# Aldose reductase (LOC100037812), Zea mays

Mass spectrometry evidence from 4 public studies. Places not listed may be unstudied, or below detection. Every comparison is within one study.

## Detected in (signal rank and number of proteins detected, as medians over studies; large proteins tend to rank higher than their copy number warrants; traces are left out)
root — #540 of 3100 (2 studies, 500 to 590)
leaf — #610 of 1600 (2 studies, 340 to 870)

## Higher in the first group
PEG osmotic stress vs control in tolerant line, in leaves of popcorn maize seedlings of the osmotic-tolerant inbred line 1824-2: 2.5-fold (n=3)
PEG osmotic stress vs control in sensitive line, in leaves of popcorn maize seedlings of the osmotic-sensitive inbred line 1877-3: 1.5-fold (n=3)